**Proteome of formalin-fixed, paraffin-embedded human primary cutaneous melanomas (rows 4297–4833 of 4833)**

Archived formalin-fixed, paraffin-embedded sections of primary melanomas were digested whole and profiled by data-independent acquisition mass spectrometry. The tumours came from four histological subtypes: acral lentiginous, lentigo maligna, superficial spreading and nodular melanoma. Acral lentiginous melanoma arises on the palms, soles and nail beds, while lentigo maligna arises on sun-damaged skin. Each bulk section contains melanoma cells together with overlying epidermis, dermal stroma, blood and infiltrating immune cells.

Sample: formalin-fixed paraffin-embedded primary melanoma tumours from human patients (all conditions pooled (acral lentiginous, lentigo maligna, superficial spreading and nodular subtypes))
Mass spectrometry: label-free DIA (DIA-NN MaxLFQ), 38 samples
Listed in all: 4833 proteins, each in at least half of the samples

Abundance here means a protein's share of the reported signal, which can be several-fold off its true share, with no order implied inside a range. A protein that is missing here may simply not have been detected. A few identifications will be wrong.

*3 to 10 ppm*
ABCA8
ABCC1
AFDN
AKAP13
ALG6
ANGPTL2
ARHGEF12
ARHGEF40
ARID1B
ARIH2
ARMCX1
ARRDC1
ASCC3
ASPA
ATG9A
ATL2
ATP6AP2
ATXN2
B3GAT3
BAD
BCL10
BCR
BICD2
BNIP1
C2CD5
CAMK2G
CAPN5
CASP4
CASP8
CBL
CD3E
CD40
CD48
CD58
CD84
CDC34
CDC40
CENPB
CHM
CLCN3
CLPX
CMTM3
CNTN1
COG1
COG5
COMTD1
COPZ2
COQ7
CTSF
CWC22
CXADR
CYTH4
DCAF1
DCUN1D5
DDHD2
DECR2
DHTKD1
DIMT1
DLG1
DMAP1
DNAJB12
DOCK8
DTNBP1
DTX3L
EIF4E2
EIF4G3
EMC10
EPS8L1
ERC1
ERCC2
ETV6
F8A1
FAM107B
FAM114A1
FAM8A1
FAM91A1
FAP
FBN2
FBXL20
FIBP
FRG1
GALNT1
GAN
GCFC2
GMEB2
GNAL
GNPNAT1
GOLGA5
GOLGA7
GOLIM4
GON7
GPALPP1
GRAP2
GZMA
HABP2
HECTD1
HIP1
HRAS
HS2ST1
ICMT
IER3IP1
IGFBP6
IGKV6-21
INPP1
INTS11
INTS8
ISY1
ITCH
KCMF1
KEAP1
KIAA1217
KLC4
L2HGDH
LARP4B
LCK
LILRB1
LPAR1
LRRC41
LSM14B
MAP3K20
MBD1
MCEE
MICALL1
MLH1
MMAA
MOCS2
MPLKIP
MT2A
MTIF2
MVB12A
MXRA7
MYCBP2
NAA25
NAB2
NCOR2
NHLRC3
NIPBL
NLRX1
NMD3
NR2C2
NR3C1
NT5C3A
NUB1
NUP188
OASL
OSBPL11
P2RX7
P3H3
PAF1
PALS2
PARP12
PAWR
PBRM1
PCTP
PEX16
PHKB
PHLDB1
PIK3R2
PIP4K2B
PLCB3
PLEKHA1
PLEKHF2
PLSCR4
PLXNA1
POFUT2
PPIP5K2
PPP1R3D
PPP1R9B
PPP4R2
PRKAA2
PRKD1
PTDSS1
PTK2
PTPN9
PTPRS
QRICH1
RABGAP1
RABGEF1
RALGAPB
RANBP9
RASIP1
RBM26
RBM33
RBM47
RBP5
REL
REPS1
RFC3
RIOX2
RNASEH2B
RNF31
ROCK2
RPL7L1
RPS6KA1
RRM1
SCAF4
SCFD2
SENP3
SLC30A9
SNX30
SPATA20
SPEN
SPP2
SSC5D
STK39
STRN4
STX18
STXBP5
SULT1A3/SULT1A4
SUPV3L1
TAB1
TAF9
TAPBPL
TBC1D13
TBC1D22A
TBC1D24
TBK1
TBL3
TBRG4
THOC3
THTPA
THUMPD3
TIMM23
TM9SF1
TMED8
TMEM14C
TMEM214
TMOD2
TOR1AIP2
TOR1B
TRAFD1
TRAPPC11
TRAPPC9
TRIM26
TRIP4
TRRAP
TUBGCP2
TUBGCP3
UBE2H
UBL3
UCKL1
URI1
USP8
VWA8
WARS2
WASHC3
WDR12
WDR36
WDR70
WTAP
ZCCHC8
ZNF22
ZNRF2

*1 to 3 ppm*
ABCB7
ABHD6
ADAM17
AFG2B
AGAP3
AHCTF1
AKT2
ALKBH7
AMACR
AMFR
ANAPC1
ANKRD13A
ANKRD17
AP5Z1
APP
ARB2A
ARHGEF11
ARL15
ARL6IP4
ARMC6
ASAP1
ASCC1
ATP2C1
ATP9A
ATPAF1
ATXN3
AVL9
BCL2
BIRC6
BMP2K
BRD1
BTAF1
C2orf49
CAMK1
CAPN7
CARMIL1
CDH3
CDKN1B
CDKN2C
CES2
CHD1L
CHD2
CLPTM1L
CNNM3
COBLL1
COIL
COL16A1
CRYZL1
CTDNEP1
CTR9
CYP20A1
CYP2S1
DDX24
DDX56
DEGS1
DGUOK
DHX8
DIP2C
DMXL1
DNAJC1
DOCK10
DOCK11
DPH2
EDC3
EEF2K
EHHADH
ENDOG
EOGT
ESAM
FAM120B
FBLIM1
FCHO2
FCHSD1
FCSK
FHIP2A
FHOD1
FNDC3A
FNTB
FUCA2
FUT11
GATC
GDAP2
GGCX
GNB1L
GOLT1B
GP1BA
GPN1
HARS2
HCCS
HCK
HEATR3
HGSNAT
HMCN1
HPF1
HSD17B7
HSPA13
IGHV3-38
IMPACT
INTS2
INTS5
INTS6
INTS7
ITGA2
ITPR2
KCTD15
KLC2
LARP4
LLGL2
LMAN2L
LMF1
LRCH3
LRMDA
LRSAM1
LRWD1
LTV1
LYST
LZTFL1
MAD1L1
MAN2A1
MCAT
MCL1
MEAK7
MED1
MED23
MEF2D
METTL13
MFF
MGAT2
MID1
MINK1
MLST8
MMTAG2
MPZL1
MRPS31
MTG1
MTMR1
MTMR14
MTMR6
MTPAP
MTX3
MXRA8
NABP2
NCDN
NCOR1
NFATC2
NFIA
NRP1
NRP2
NSUN5
NT5DC2
NTHL1
OSBPL2
OXSM
P3H4
PANK2
PDK1
PDPK1
PELO
PHC2
PHF1
PHIP
PHRF1
PIP4P1
PKN2
PLA2G15
PLCB2
PLXND1
PMF1
PPP1R10
PPT2
PRF1
PRPF39
PSME3IP1
PSTPIP1
PSTPIP2
PTGR3
PTPMT1
PTPRF
PWP2
Q6ZSR9 Uncharacterized protein FLJ45252
RANBP10
RASA1
RBCK1
RBM6
RBPMS
RBSN
RCOR1
RELCH
RFX1
RIPOR1
RNF14
RNF149
RNF20
RPAP3
RPP38
RPRD2
RPS6KB1
RPS6KB2
RPUSD2
RSF1
RUNX3
SAMD1
SCAF1
SELENOO
SERPINA7
SETD1A
SIDT2
SIRT3
SLC12A4
SLC17A5
SLC18B1
SLC29A1
SMG8
SMG9
SMPD4
SMYD3
SRBD1
SRCAP
SRPX2
ST14
STAG1
STARD5
STK11IP
STRIP1
STS
STX11
SURF1
TAF7
TAOK1
TATDN3
TBC1D23
TBC1D2B
TBC1D9
TBCEL
TCF25
TFIP11
TIMM10B
TIMM21
TMEM201
TOE1
TOR4A
TPBG
TPRG1L
TRAPPC12
TSC22D2
TUSC2
UBAC2
UBAP2
UBE4B
UEVLD
ULK3
UNC13D
UPF2
USP19
USP4
VMA22
VPS53
VRK1
WDR7
XIAP
XPO4
YIPF5
ZDHHC5
ZFYVE16
ZGPAT
ZNF24
ZNF385A
ZNF593
ZZEF1

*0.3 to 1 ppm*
ACTR5
ASF1A
EHMT2
HEATR1
INTS4
LRRC14
MAU2
NCKIPSD
NFATC2IP
PARS2
RAB3IL1
RFX5
RIN1
SIGIRR
VPS13A